**At2g44640 – Expressed protein, Arabidopsis thaliana**

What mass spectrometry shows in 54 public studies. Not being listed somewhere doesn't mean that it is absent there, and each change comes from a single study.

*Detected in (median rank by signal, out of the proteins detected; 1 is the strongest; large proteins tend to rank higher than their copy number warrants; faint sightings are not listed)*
shoot: no. 650 of 4800 (4 studies, 360 to 1700)
rosette: no. 830 of 4600 (2 studies, 810 to 860)
whole plant: no. 850 of 4600 (5 studies, 540 to 1700)
seedling: no. 790 of 3800 (18 studies, middle half 660 to 970)
seedling (Arabidopsis thaliana with Actinacidiphila cocklensis): no. 800 of 2400 (1 study)
cell suspension culture: no. 1200 of 4800 (1 study)
seedling (Arabidopsis thaliana with Actinacidiphila bryophytorum): no. 840 of 2400 (1 study)
leaf: no. 1100 of 2500 (9 studies, middle half 910 to 1400)
cultured cells: no. 1300 of 3500 (3 studies, 1300 to 3100)
leaf epidermis (Arabidopsis thaliana with Fusarium graminearum): no. 1600 of 3600 (1 study)
seed: no. 2400 of 7800 (1 study)
leaf epidermis: no. 1800 of 3700 (1 study)
root: no. 2500 of 7100 (4 studies, 1500 to 4200)
dry seed: no. 1800 of 2800 (1 study)
mature pollen: no. 2500 of 3700 (1 study)

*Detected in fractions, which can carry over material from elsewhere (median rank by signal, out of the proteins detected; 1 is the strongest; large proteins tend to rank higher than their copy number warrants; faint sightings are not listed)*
seed, polysomes: no. 210 of 5300 (1 study)
inflorescence, nuclei-enriched extract: no. 270 of 3200 (1 study)
leaf, Golgi apparatus: no. 130 of 730 (1 study)
leaf, chloroplasts: no. 300 of 1400 (1 study)
leaf nuclei, nuclear extract: no. 450 of 1600 (1 study)
leaf, thylakoid membranes: no. 530 of 2000 (1 study)
shoot, thylakoids: no. 600 of 2600 (1 study)
root, plasma membrane: no. 920 of 4800 (1 study)
chloroplasts: no. 1000 of 3700 (1 study)
seed, monosomes: no. 1600 of 6300 (1 study)

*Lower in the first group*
seeds of Arabidopsis thaliana accession Cvi-0 vs seeds of Arabidopsis thaliana accession Col-0 | Cvi-0 vs Col-0, imbibed seeds, monosomal fraction | 2.2× (n=3)
seedlings of Arabidopsis thaliana Col-0 | 150 mM NaCl for 2 days vs untreated, in Col-0 | 2× (n=3)
6-day-old Arabidopsis thaliana Col-0 seedlings | lincomycin vs untreated, in Col-0 | 1.6× (n=3)
6-day-old Arabidopsis thaliana gun1-102 mutant seedlings | lincomycin vs untreated, in gun1-102 mutant | 1.9× (n=3)
Arabidopsis thaliana Col-0 plants | nitrogen starvation vs control with nitrogen | 2.9× (n=4)
Arabidopsis thaliana plants | nitrogen starvation vs control with nitrogen, in atg7 knockout | 1.8× (n=4)
Arabidopsis thaliana plants | carbon starvation vs control with carbon, in atg8 nine-gene mutant | 1.6× (n=4)
Arabidopsis thaliana plants | nitrogen starvation vs control with nitrogen, in atg8 nine-gene mutant | 1.8× (n=4)